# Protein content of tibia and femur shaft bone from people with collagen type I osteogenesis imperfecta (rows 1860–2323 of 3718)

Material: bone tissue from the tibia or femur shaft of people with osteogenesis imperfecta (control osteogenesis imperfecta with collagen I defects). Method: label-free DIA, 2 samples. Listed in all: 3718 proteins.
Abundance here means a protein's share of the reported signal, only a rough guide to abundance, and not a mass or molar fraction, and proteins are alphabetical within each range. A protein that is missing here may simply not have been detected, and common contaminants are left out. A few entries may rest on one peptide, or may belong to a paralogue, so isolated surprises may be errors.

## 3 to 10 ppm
gene	protein_id	description
AAAS	Q9NRG9	Aladin
ABHD10	Q9NUJ1	Palmitoyl-protein thioesterase ABHD10, mitochondrial
ACAD9	Q9H845	Complex I assembly factor ACAD9, mitochondrial
ACBD3	Q9H3P7	Golgi resident protein GCP60
ACLY	P53396	ATP-citrate synthase
ACOT7	O00154	Cytosolic acyl coenzyme A thioester hydrolase
ACOT9	Q9Y305	Acyl-coenzyme A thioesterase 9, mitochondrial
ACSL1	P33121	Long-chain-fatty-acid--CoA ligase 1
ADAR	P55265	Double-stranded RNA-specific adenosine deaminase
ADK	P55263	Adenosine kinase
ADSS2	P30520	Adenylosuccinate synthetase isozyme 2
AFDN	P55196	Afadin
AGL	P35573	Glycogen debranching enzyme
AGPAT1	Q99943	1-acyl-sn-glycerol-3-phosphate acyltransferase alpha
AHSA1	O95433	Activator of 90 kDa heat shock protein ATPase homolog 1
AIDA	Q96BJ3	Axin interactor, dorsalization-associated protein
AIFM1	O95831	Apoptosis-inducing factor 1, mitochondrial
AK2	P54819	Adenylate kinase 2, mitochondrial
ALDH16A1	Q8IZ83	Aldehyde dehydrogenase family 16 member A1
ALDH4A1	P30038	Delta-1-pyrroline-5-carboxylate dehydrogenase, mitochondrial
ALG5	Q9Y673	Dolichyl-phosphate beta-glucosyltransferase
ALOX5AP	P20292	Arachidonate 5-lipoxygenase-activating protein
ANGPTL2	Q9UKU9	Angiopoietin-related protein 2
ANTXR2	P58335	Anthrax toxin receptor 2
AP1G1	O43747	AP-1 complex subunit gamma-1
AP2A2	O94973	AP-2 complex subunit alpha-2
AP2S1	P53680	AP-2 complex subunit sigma
AP3D1	O14617	AP-3 complex subunit delta-1
APEH	P13798	Acylamino-acid-releasing enzyme
API5	Q9BZZ5	Apoptosis inhibitor 5
APOF	Q13790	Apolipoprotein F
APOM	O95445	Apolipoprotein M
ARAP1	Q96P48	Arf-GAP with Rho-GAP domain, ANK repeat and PH domain-containing protein 1
ARFIP1	P53367	Arfaptin-1
ARHGAP17	Q68EM7	Rho GTPase-activating protein 17
ARHGDIB	P52566	Rho GDP-dissociation inhibitor 2
ARHGEF6	Q15052	Rho guanine nucleotide exchange factor 6
ARL3	P36405	ADP-ribosylation factor-like protein 3
ARSB	P15848	Arylsulfatase B
ATAD3A	Q9NVI7	ATPase family AAA domain-containing protein 3A
ATP13A1	Q9HD20	Endoplasmic reticulum transmembrane helix translocase
ATP5IF1	Q9UII2	ATPase inhibitor, mitochondrial
ATP6V1E1	P36543	V-type proton ATPase subunit E 1
ATP6V1H	Q9UI12	V-type proton ATPase subunit H
BAG3	O95817	BAG family molecular chaperone regulator 3
BCKDHB	P21953	2-oxoisovalerate dehydrogenase subunit beta, mitochondrial
BPGM	P07738	Bisphosphoglycerate mutase
BPNT1	O95861	3'(2'),5'-bisphosphate nucleotidase 1
BPNT2	Q9NX62	Golgi-resident adenosine 3',5'-bisphosphate 3'-phosphatase
C1RL	Q9NZP8	Complement C1r subcomponent-like protein
C7	P10643	Complement component C7
C8B	P07358	Complement component C8 beta chain
CAB39	Q9Y376	Calcium-binding protein 39
CACNA2D1	P54289	Voltage-dependent calcium channel subunit alpha-2/delta-1
CAMP	P49913	Cathelicidin antimicrobial peptide
CAPRIN1	Q14444	Caprin-1
CAPZA2	P47755	F-actin-capping protein subunit alpha-2
CARM1	Q86X55	Histone-arginine methyltransferase CARM1
CD248	Q9HCU0	Endosialin
CD47	Q08722	Leukocyte surface antigen CD47
CD58	P19256	Lymphocyte function-associated antigen 3
CDC42BPB	Q9Y5S2	Serine/threonine-protein kinase MRCK beta
CDIPT	O14735	CDP-diacylglycerol--inositol 3-phosphatidyltransferase
CELF2	O95319	CUGBP Elav-like family member 2
CES1	P23141	Liver carboxylesterase 1
CHP1	Q99653	Calcineurin B homologous protein 1
CNPY2	Q9Y2B0	Protein canopy homolog 2
COMMD7	Q86VX2	COMM domain-containing protein 7
COPS5	Q92905	COP9 signalosome complex subunit 5
COPS7A	Q9UBW8	COP9 signalosome complex subunit 7a
COPS8	Q99627	COP9 signalosome complex subunit 8
COPZ1	P61923	Coatomer subunit zeta-1
CORO7	P57737	Coronin-7
COX5A	P20674	Cytochrome c oxidase subunit 5A, mitochondrial
CPT2	P23786	Carnitine O-palmitoyltransferase 2, mitochondrial
CRABP1	P29762	Cellular retinoic acid-binding protein 1
CRAT	P43155	Carnitine O-acetyltransferase
CREB1	P16220	Cyclic AMP-responsive element-binding protein 1
CSE1L	P55060	Exportin-2
CSTF2	P33240	Cleavage stimulation factor subunit 2
CTBP2	P56545	C-terminal-binding protein 2
CTSA	P10619	Lysosomal protective protein
CTSF	Q9UBX1	Cathepsin F
CTSL	P07711	Procathepsin L
CTSS	P25774	Cathepsin S
CYB5R1	Q9UHQ9	NADH-cytochrome b5 reductase 1
CYGB	Q8WWM9	Cytoglobin
DAB2	P98082	Disabled homolog 2
DBT	P11182	Lipoamide acyltransferase component of branched-chain alpha-keto acid dehydrogenase complex, mitochondrial
DCLK1	O15075	Serine/threonine-protein kinase DCLK1
DCTD	P32321	Deoxycytidylate deaminase
DCTN6	O00399	Dynactin subunit 6
DDX19A	Q9NUU7	ATP-dependent RNA helicase DDX19A
DDX5	P17844	Probable ATP-dependent RNA helicase DDX5
DEK	P35659	Protein DEK
DERA	Q9Y315	Deoxyribose-phosphate aldolase
DERL1	Q9BUN8	Derlin-1
DGLUCY	Q7Z3D6	D-glutamate cyclase, mitochondrial
DHRS7	Q9Y394	Dehydrogenase/reductase SDR family member 7
DIABLO	Q9NR28	Diablo IAP-binding mitochondrial protein
DLD	P09622	Dihydrolipoyl dehydrogenase, mitochondrial
DNAJA1	P31689	DnaJ homolog subfamily A member 1
DNM1L	O00429	Dynamin-1-like protein
DPM1	O60762	Dolichol-phosphate mannosyltransferase subunit 1
DPM3	Q9P2X0	Dolichol-phosphate mannosyltransferase subunit 3
DPP3	Q9NY33	Dipeptidyl peptidase 3
DRG2	P55039	Developmentally-regulated GTP-binding protein 2
DUSP23	Q9BVJ7	Dual specificity protein phosphatase 23
DYNC1I2	Q13409	Cytoplasmic dynein 1 intermediate chain 2
DYNC1LI1	Q9Y6G9	Cytoplasmic dynein 1 light intermediate chain 1
DYNLL1	P63167	Dynein light chain 1, cytoplasmic
ECHDC1	Q9NTX5	Ethylmalonyl-CoA decarboxylase
ECPAS	Q5VYK3	Proteasome adapter and scaffold protein ECM29
EFTUD2	Q15029	116 kDa U5 small nuclear ribonucleoprotein component
EHD1	Q9H4M9	EH domain-containing protein 1
EI24	O14681	Etoposide-induced protein 2.4 homolog
EIF1	P41567	Eukaryotic translation initiation factor 1
EIF2AK2	P19525	Interferon-induced, double-stranded RNA-activated protein kinase
EIF2AK3	Q9NZJ5	Eukaryotic translation initiation factor 2-alpha kinase 3
EIF2S3	P41091	Eukaryotic translation initiation factor 2 subunit 3
EIF3E	P60228	Eukaryotic translation initiation factor 3 subunit E
EIF3G	O75821	Eukaryotic translation initiation factor 3 subunit G
EIF3L	Q9Y262	Eukaryotic translation initiation factor 3 subunit L
EMILIN2	Q9BXX0	EMILIN-2
ENOPH1	Q9UHY7	Enolase-phosphatase E1
ENY2	Q9NPA8	Transcription and mRNA export factor ENY2
EPN1	Q9Y6I3	Epsin-1
ERAP1	Q9NZ08	Endoplasmic reticulum aminopeptidase 1
ESYT2	A0FGR8	Extended synaptotagmin-2
ETF1	P62495	Eukaryotic peptide chain release factor subunit 1
EXOC6B	Q9Y2D4	Exocyst complex component 6B
EXTL2	Q9UBQ6	Exostosin-like 2
FAHD2A	Q96GK7	Oxaloacetate tautomerase FAHD2A, mitochondrial
FAM114A2	Q9NRY5	Protein FAM114A2
FAM162A	Q96A26	Protein FAM162A
FARP1	Q9Y4F1	FERM, ARHGEF and pleckstrin domain-containing protein 1
FCGR1A	P12314	High affinity immunoglobulin gamma Fc receptor I
FCGR2A	P12318	Low affinity immunoglobulin gamma Fc region receptor II-a
FDCSP	Q8NFU4	Follicular dendritic cell secreted peptide
FHOD1	Q9Y613	FH1/FH2 domain-containing protein 1
FLOT2	Q14254	Flotillin-2
FLYWCH2	Q96CP2	FLYWCH family member 2
FMNL3	Q8IVF7	Formin-like protein 3
GALNS	P34059	N-acetylgalactosamine-6-sulfatase
GALNT1	Q10472	Polypeptide N-acetylgalactosaminyltransferase 1
GBA1	P04062	Lysosomal acid glucosylceramidase
GCDH	Q92947	Glutaryl-CoA dehydrogenase, mitochondrial
GFUS	Q13630	GDP-L-fucose synthase
GHITM	Q9H3K2	Growth hormone-inducible transmembrane protein
GLMP	Q8WWB7	Glycosylated lysosomal membrane protein
GLRX5	Q86SX6	Glutaredoxin-related protein 5, mitochondrial
GMDS	O60547	GDP-mannose 4,6 dehydratase
GMPS	P49915	GMP synthase [glutamine-hydrolyzing]
GNL3	Q9BVP2	Guanine nucleotide-binding protein-like 3
GNPDA1	P46926	Glucosamine-6-phosphate deaminase 1
GNPNAT1	Q96EK6	Glucosamine 6-phosphate N-acetyltransferase
GOLGA2	Q08379	Golgin subfamily A member 2
GOLM1	Q8NBJ4	Golgi membrane protein 1
GOT1	P17174	Aspartate aminotransferase, cytoplasmic
GP1BA	P07359	Platelet glycoprotein Ib alpha chain
GPC1	P35052	Glypican-1
GPC6	Q9Y625	Glypican-6
GPM6B	Q13491	Neuronal membrane glycoprotein M6-b
GSDMD	P57764	Gasdermin-D
GSPT1	P15170	Eukaryotic peptide chain release factor GTP-binding subunit ERF3A
GSS	P48637	Glutathione synthetase
GTF2F2	P13984	General transcription factor IIF subunit 2
GUK1	Q16774	Guanylate kinase
H6PD	O95479	GDH/6PGL endoplasmic bifunctional protein
HAAO	P46952	3-hydroxyanthranilate 3,4-dioxygenase
HDHD2	Q9H0R4	Haloacid dehalogenase-like hydrolase domain-containing protein 2
HIKESHI	Q53FT3	Protein Hikeshi
HINT1	P49773	Adenosine 5'-monophosphoramidase HINT1
HLA-DQB1	P01920	HLA class II histocompatibility antigen, DQ beta 1 chain
HMCN1	Q96RW7	Hemicentin-1
HPRT1	P00492	Hypoxanthine-guanine phosphoribosyltransferase
HSBP1	O75506	Heat shock factor-binding protein 1
HSD17B12	Q53GQ0	Very-long-chain 3-oxoacyl-CoA reductase
HSPA12A	O43301	Heat shock 70 kDa protein 12A
HSPA12B	Q96MM6	Heat shock 70 kDa protein 12B
HSPA13	P48723	Heat shock 70 kDa protein 13
HSPH1	Q92598	Heat shock protein 105 kDa
ICAM3	P32942	Intercellular adhesion molecule 3
IGF2BP1	Q9NZI8	Insulin-like growth factor 2 mRNA-binding protein 1
IGFBP7	Q16270	Insulin-like growth factor-binding protein 7
IGHV6-1	A0A0B4J1U7	Immunoglobulin heavy variable 6-1
IGKV1-16	P04430	Immunoglobulin kappa variable 1-16
IGLV2-23	P01705	Immunoglobulin lambda variable 2-23
IGLV2-8	P01709	Immunoglobulin lambda variable 2-8
IGLV3-10	A0A075B6K4	Immunoglobulin lambda variable 3-10
IGSF3	O75054	Immunoglobulin superfamily member 3
IPO7	O95373	Importin-7
IRGQ	Q8WZA9	Immunity-related GTPase family Q protein
ISOC1	Q96CN7	Isochorismatase domain-containing protein 1
ISYNA1	Q9NPH2	Inositol-3-phosphate synthase 1
ITGA10	O75578	Integrin alpha-10
ITGA6	P23229	Integrin alpha-6
ITGB5	P18084	Integrin beta-5
ITSN1	Q15811	Intersectin-1
KARS1	Q15046	Lysine--tRNA ligase
KIF13B	Q9NQT8	Kinesin-like protein KIF13B
KIF1C	O43896	Kinesin-like protein KIF1C
KIRREL1	Q96J84	Kin of IRRE-like protein 1
KLC1	Q07866	Kinesin light chain 1
LEMD2	Q8NC56	LEM domain-containing protein 2
LIMCH1	Q9UPQ0	LIM and calponin homology domains-containing protein 1
LIPA	P38571	Lysosomal acid lipase/cholesteryl ester hydrolase
LMO7	Q8WWI1	LIM domain only protein 7
LNPK	Q9C0E8	Endoplasmic reticulum junction formation protein lunapark
LONP1	P36776	Lon protease homolog, mitochondrial
LOXL1	Q08397	Lysyl oxidase homolog 1
LRPAP1	P30533	Alpha-2-macroglobulin receptor-associated protein
LSM2	Q9Y333	U6 snRNA-associated Sm-like protein LSm2
LUC7L2	Q9Y383	Putative RNA-binding protein Luc7-like 2
LXN	Q9BS40	Latexin
LYPLA2	O95372	Acyl-protein thioesterase 2
LYRM4	Q9HD34	LYR motif-containing protein 4
MAMDC2	Q7Z304	MAM domain-containing protein 2
MAN2B2	Q9Y2E5	Epididymis-specific alpha-mannosidase
MAP1LC3A	Q9H492	Microtubule-associated protein 1 light chain 3 alpha
MAP2K1	Q02750	Dual specificity mitogen-activated protein kinase kinase 1
MAP2K6	P52564	Dual specificity mitogen-activated protein kinase kinase 6
MAPK14	Q16539	Mitogen-activated protein kinase 14
MARS1	P56192	Methionine--tRNA ligase, cytoplasmic
MAT2B	Q9NZL9	Methionine adenosyltransferase 2 subunit beta
MCAM	P43121	Cell surface glycoprotein MUC18
MDP1	Q86V88	Magnesium-dependent phosphatase 1
ME2	P23368	NAD-dependent malic enzyme, mitochondrial
MECR	Q9BV79	Enoyl-[acyl-carrier-protein] reductase, mitochondrial
MELTF	P08582	Melanotransferrin
MFAP4	P55083	Microfibril-associated glycoprotein 4
MGAT2	Q10469	Alpha-1,6-mannosyl-glycoprotein 2-beta-N-acetylglucosaminyltransferase
MIEN1	Q9BRT3	Migration and invasion enhancer 1
MME	P08473	Neprilysin
MOGS	Q13724	Mannosyl-oligosaccharide glucosidase
MPC2	O95563	Mitochondrial pyruvate carrier 2
MPI	P34949	Mannose-6-phosphate isomerase
MPP1	Q00013	55 kDa erythrocyte membrane protein
MPRIP	Q6WCQ1	Myosin phosphatase Rho-interacting protein
MPST	P25325	3-mercaptopyruvate sulfurtransferase
MRPL27	Q9P0M9	Large ribosomal subunit protein bL27m
MRPS17	Q9Y2R5	Small ribosomal subunit protein uS17m
MRPS23	Q9Y3D9	Small ribosomal subunit protein mS23
MSRB2	Q9Y3D2	Methionine-R-sulfoxide reductase B2, mitochondrial
MT-CYB	P00156	Cytochrome b
MT-ND4	P03905	NADH-ubiquinone oxidoreductase chain 4
MT-ND5	P03915	NADH-ubiquinone oxidoreductase chain 5
MXRA7	P84157	Matrix-remodeling-associated protein 7
MYLK3	Q32MK0	Myosin light chain kinase 3
MYO18A	Q92614	Unconventional myosin-XVIIIa
MYO1E	Q12965	Unconventional myosin-Ie
MYOM2	P54296	Myomesin-2
NACA	E9PAV3	Nascent polypeptide-associated complex subunit alpha, muscle-specific form
NAMPT	P43490	Nicotinamide phosphoribosyltransferase
NANS	Q9NR45	N-acetylneuraminate-9-phosphate synthase
NDUFA6	P56556	NADH dehydrogenase [ubiquinone] 1 alpha subcomplex subunit 6
NDUFAF3	Q9BU61	NADH dehydrogenase [ubiquinone] 1 alpha subcomplex assembly factor 3
NDUFS4	O43181	NADH dehydrogenase [ubiquinone] iron-sulfur protein 4, mitochondrial
NDUFS5	O43920	NADH dehydrogenase [ubiquinone] iron-sulfur protein 5
NDUFS6	O75380	NADH dehydrogenase [ubiquinone] iron-sulfur protein 6, mitochondrial
NECTIN1	Q15223	Nectin-1
NEO1	Q92859	Neogenin
NIBAN1	Q9BZQ8	Protein Niban 1
NIPSNAP2	O75323	Protein NipSnap homolog 2
NME3	Q13232	Nucleoside diphosphate kinase 3
NOL3	O60936	Nucleolar protein 3
NOTCH2	Q04721	Neurogenic locus notch homolog protein 2
NRP1	O14786	Neuropilin-1
NSDHL	Q15738	Sterol-4-alpha-carboxylate 3-dehydrogenase, decarboxylating
NSUN2	Q08J23	RNA cytosine C(5)-methyltransferase NSUN2
NUDC	Q9Y266	Nuclear migration protein nudC
NUMA1	Q14980	Nuclear mitotic apparatus protein 1
NUP43	Q8NFH3	Nucleoporin Nup43
NUP54	Q7Z3B4	Nucleoporin p54
NUP58	Q9BVL2	Nucleoporin p58/p45
NUP93	Q8N1F7	Nuclear pore complex protein Nup93
NUP98	P52948	Nuclear pore complex protein Nup98-Nup96
OPA1	O60313	Dynamin-like GTPase OPA1, mitochondrial
OS9	Q13438	Protein OS-9
OXSR1	O95747	Serine/threonine-protein kinase OSR1
P3H4	Q92791	Endoplasmic reticulum protein SC65
PALM2AKAP2	Q9Y2D5	PALM2-AKAP2 fusion protein
PAM	P19021	Peptidyl-glycine alpha-amidating monooxygenase
PBDC1	Q9BVG4	Protein PBDC1
PCDH7	O60245	Protocadherin-7
PCYT1A	P49585	Choline-phosphate cytidylyltransferase A
PDAP1	Q13442	28 kDa heat- and acid-stable phosphoprotein
PDCD4	Q53EL6	Programmed cell death protein 4
PDXK	O00764	Pyridoxal kinase
PEA15	Q15121	Astrocytic phosphoprotein PEA-15
PFDN2	Q9UHV9	Prefoldin subunit 2
PHPT1	Q9NRX4	14 kDa phosphohistidine phosphatase
PI4KA	P42356	Phosphatidylinositol 4-kinase alpha
PIGK	Q92643	GPI-anchor transamidase
PIR	O00625	Pirin
PITRM1	Q5JRX3	Presequence protease, mitochondrial
PLEKHO2	Q8TD55	Pleckstrin homology domain-containing family O member 2
PLIN4	Q96Q06	Perilipin-4
PLOD2	O00469	Procollagen-lysine,2-oxoglutarate 5-dioxygenase 2
PLPP3	O14495	Phospholipid phosphatase 3
PLXND1	Q9Y4D7	Plexin-D1
PMPCA	Q10713	Mitochondrial-processing peptidase subunit alpha
POLDIP3	Q9BY77	Polymerase delta-interacting protein 3
POLR2J	P52435	DNA-directed RNA polymerase II subunit RPB11-a
POR	P16435	NADPH--cytochrome P450 reductase
PPIL3	Q9H2H8	Peptidyl-prolyl cis-trans isomerase-like 3
PPP1CB	P62140	Serine/threonine-protein phosphatase PP1-beta catalytic subunit
PPP2R5D	Q14738	Serine/threonine-protein phosphatase 2A 56 kDa regulatory subunit delta isoform
PPT1	P50897	Palmitoyl-protein thioesterase 1
PRKAA1	Q13131	5'-AMP-activated protein kinase catalytic subunit alpha-1
PRKAG1	P54619	5'-AMP-activated protein kinase subunit gamma-1
PRKAR2A	P13861	cAMP-dependent protein kinase type II-alpha regulatory subunit
PRMT5	O14744	Protein arginine N-methyltransferase 5
PSMB3	P49720	Proteasome subunit beta type-3
PSMB9	P28065	Proteasome subunit beta type-9
PSMD12	O00232	26S proteasome non-ATPase regulatory subunit 12
PSMD3	O43242	26S proteasome non-ATPase regulatory subunit 3
PSMD9	O00233	26S proteasome non-ATPase regulatory subunit 9
PTER	Q96BW5	N-acetyltaurine hydrolase
PTGES2	Q9H7Z7	Prostaglandin E synthase 2
PTGR1	Q14914	Prostaglandin reductase 1
PTPN11	Q06124	Tyrosine-protein phosphatase non-receptor type 11
PTPN23	Q9H3S7	Tyrosine-protein phosphatase non-receptor type 23
PTPRJ	Q12913	Receptor-type tyrosine-protein phosphatase eta
PTPRM	P28827	Receptor-type tyrosine-protein phosphatase mu
PTPRS	Q13332	Receptor-type tyrosine-protein phosphatase S
PTPRZ1	P23471	Receptor-type tyrosine-protein phosphatase zeta
PTRH2	Q9Y3E5	Peptidyl-tRNA hydrolase 2, mitochondrial
PTRHD1	Q6GMV3	Putative peptidyl-tRNA hydrolase PTRHD1
PYGL	P06737	Glycogen phosphorylase, liver form
RAB13	P51153	Ras-related protein Rab-13
RAB1A	P62820	Ras-related protein Rab-1A
RAB23	Q9ULC3	Ras-related protein Rab-23
RAB6D	Q53S08	Ras-related protein Rab-6D
RAE1	P78406	mRNA export factor RAE1
RAI14	Q9P0K7	Ankycorbin
RALB	P11234	Ras-related protein Ral-B
RAP1BL	A6NIZ1	Ras-related protein Rap-1b-like protein
RBM4B	Q9BQ04	RNA-binding protein 4B
RBM8A	Q9Y5S9	RNA-binding protein 8A
RDH11	Q8TC12	Retinol dehydrogenase 11
REEP5	Q00765	Receptor expression-enhancing protein 5
RFTN1	Q14699	Raftlin
RHOC	P08134	Rho-related GTP-binding protein RhoC
RMDN3	Q96TC7	Regulator of microtubule dynamics protein 3
RNASE3	P12724	Eosinophil cationic protein
RNASET2	O00584	Ribonuclease T2
RNMT	O43148	mRNA cap guanine-N(7) methyltransferase
ROCK2	O75116	Rho-associated protein kinase 2
RPS6KA3	P51812	Ribosomal protein S6 kinase alpha-3
RSL1D1	O76021	Ribosomal L1 domain-containing protein 1
RTCA	O00442	RNA 3'-terminal phosphate cyclase
RTN4	Q9NQC3	Reticulon-4
SAFB2	Q14151	Scaffold attachment factor B2
SCAF4	O95104	SR-related and CTD-associated factor 4
SCARA3	Q6AZY7	Scavenger receptor class A member 3
SCPEP1	Q9HB40	Retinoid-inducible serine carboxypeptidase
SCRIB	Q14160	Protein scribble homolog
SCYL1	Q96KG9	N-terminal kinase-like protein
SDCBP	O00560	Syntenin-1
SDF4	Q9BRK5	45 kDa calcium-binding protein
SEC23IP	Q9Y6Y8	SEC23-interacting protein
SEPHS1	P49903	Selenide, water dikinase 1
SERPINB9	P50453	Serpin B9
SF1	Q15637	Splicing factor 1
SFRP1	Q8N474	Secreted frizzled-related protein 1
SGCB	Q16585	Beta-sarcoglycan
SGTA	O43765	Small glutamine-rich tetratricopeptide repeat-containing protein alpha
SH3GLB1	Q9Y371	Endophilin-B1
SIGLEC1	Q9BZZ2	Sialoadhesin
SIRPA	P78324	Tyrosine-protein phosphatase non-receptor type substrate 1
SKIC2	Q15477	Superkiller complex protein 2
SLC1A5	Q15758	Neutral amino acid transporter B(0)
SLC25A22	Q9H936	Mitochondrial glutamate carrier 1
SLC35B2	Q8TB61	Adenosine 3'-phospho 5'-phosphosulfate transporter 1
SLIT2	O94813	Slit homolog 2 protein
SMAP2	Q8WU79	Stromal membrane-associated protein 2
SMC3	Q9UQE7	Structural maintenance of chromosomes protein 3
SMU1	Q2TAY7	WD40 repeat-containing protein SMU1
SNAP23	O00161	Synaptosomal-associated protein 23
SNAPIN	O95295	SNARE-associated protein Snapin
SNRNP200	O75643	U5 small nuclear ribonucleoprotein 200 kDa helicase
SNX5	Q9Y5X3	Sorting nexin-5
SORBS2	O94875	Sorbin and SH3 domain-containing protein 2
SPATS2L	Q9NUQ6	SPATS2-like protein
SPCS2	Q15005	Signal peptidase complex subunit 2
SRC	P12931	Proto-oncogene tyrosine-protein kinase Src
SRGN	P10124	Serglycin
SRPRB	Q9Y5M8	Signal recognition particle receptor subunit beta
SRSF9	Q13242	Serine/arginine-rich splicing factor 9
SSC5D	A1L4H1	Soluble scavenger receptor cysteine-rich domain-containing protein SSC5D
SSR3	Q9UNL2	Translocon-associated protein subunit gamma
SSRP1	Q08945	FACT complex subunit SSRP1
STING1	Q86WV6	Stimulator of interferon genes protein
STOM	P27105	Stomatin
SUCLA2	Q9P2R7	Succinate--CoA ligase [ADP-forming] subunit beta, mitochondrial
SUN1	O94901	SUN domain-containing protein 1
TAX1BP3	O14907	Tax1-binding protein 3
TBCB	Q99426	Tubulin-folding cofactor B
TBL2	Q9Y4P3	Transducin beta-like protein 2
TECR	Q9NZ01	Very-long-chain enoyl-CoA reductase
TFRC	P02786	Transferrin receptor protein 1
THEM6	Q8WUY1	Protein THEM6
THUMPD1	Q9NXG2	THUMP domain-containing protein 1
TIA1	P31483	Cytotoxic granule associated RNA binding protein TIA1
TIMP3	P35625	Metalloproteinase inhibitor 3
TLL2	Q9Y6L7	Tolloid-like protein 2
TM9SF4	Q92544	Transmembrane 9 superfamily member 4
TMED5	Q9Y3A6	Transmembrane emp24 domain-containing protein 5
TMEM106B	Q9NUM4	Transmembrane protein 106B
TMEM123	Q8N131	Porimin
TMEM205	Q6UW68	Transmembrane protein 205
TMEM65	Q6PI78	Transmembrane protein 65
TMEM70	Q9BUB7	Transmembrane protein 70, mitochondrial
TMX3	Q96JJ7	Protein disulfide-isomerase TMX3
TNFSF13	O75888	Tumor necrosis factor ligand superfamily member 13
TNKS1BP1	Q9C0C2	182 kDa tankyrase-1-binding protein
TNNI1	P19237	Troponin I, slow skeletal muscle
TNS2	Q63HR2	Tensin-2
TNS3	Q68CZ2	Tensin-3
TOR1AIP1	Q5JTV8	Torsin-1A-interacting protein 1
TPP2	P29144	Tripeptidyl-peptidase 2
TPR	P12270	Nucleoprotein TPR
TRAM1	Q15629	Translocating chain-associated membrane protein 1
TRAPPC2L	Q9UL33	Trafficking protein particle complex subunit 2-like protein
TRAPPC4	Q9Y296	Trafficking protein particle complex subunit 4
TRIM2	Q9C040	Tripartite motif-containing protein 2
TRIM5	Q9C035	Tripartite motif-containing protein 5
TRIR	Q9BQ61	Telomerase RNA component interacting RNase
TSC22D1	Q15714	TSC22 domain family protein 1
TSPAN31	Q12999	Tetraspanin-31
TSPAN9	O75954	Tetraspanin-9
TTLL12	Q14166	Tubulin--tyrosine ligase-like protein 12
TUBG1	P23258	Tubulin gamma-1 chain
TWF2	Q6IBS0	Twinfilin-2
UACA	Q9BZF9	Uveal autoantigen with coiled-coil domains and ankyrin repeats
UBA2	Q9UBT2	SUMO-activating enzyme subunit 2
UBA6	A0AVT1	Ubiquitin-like modifier-activating enzyme 6
UBE2K	P61086	Ubiquitin-conjugating enzyme E2 K
UBE2M	P61081	NEDD8-conjugating enzyme Ubc12
UFD1	Q92890	Ubiquitin recognition factor in ER-associated degradation protein 1
UFL1	O94874	E3 UFM1-protein ligase 1
UNC45A	Q9H3U1	Protein unc-45 homolog A
UNC5B	Q8IZJ1	Netrin receptor UNC5B
UQCRB	P14927	Cytochrome b-c1 complex subunit 7
UQCRH	P07919	Cytochrome b-c1 complex subunit 6, mitochondrial
USP14	P54578	Ubiquitin carboxyl-terminal hydrolase 14
UTRN	P46939	Utrophin
VAPB	O95292	Vesicle-associated membrane protein-associated protein B/C
VPS29	Q9UBQ0	Vacuolar protein sorting-associated protein 29
VPS4A	Q9UN37	Vacuolar protein sorting-associated protein 4A
WARS1	P23381	Tryptophan--tRNA ligase, cytoplasmic
WASHC1	A8K0Z3	WASH complex subunit 1
WDFY1	Q8IWB7	WD repeat and FYVE domain-containing protein 1
WDR5	P61964	WD repeat-containing protein 5
WDR91	A4D1P6	WD repeat-containing protein 91
XPNPEP1	Q9NQW7	Xaa-Pro aminopeptidase 1
XPO1	O14980	Exportin-1
XPO7	Q9UIA9	Exportin-7
YAP1	P46937	Transcriptional coactivator YAP1
YTHDF3	Q7Z739	YTH domain-containing family protein 3
YWHAH	Q04917	14-3-3 protein eta
ZC3HAV1	Q7Z2W4	Zinc finger CCCH-type antiviral protein 1
ZC3HAV1L	Q96H79	Zinc finger CCCH-type antiviral protein 1-like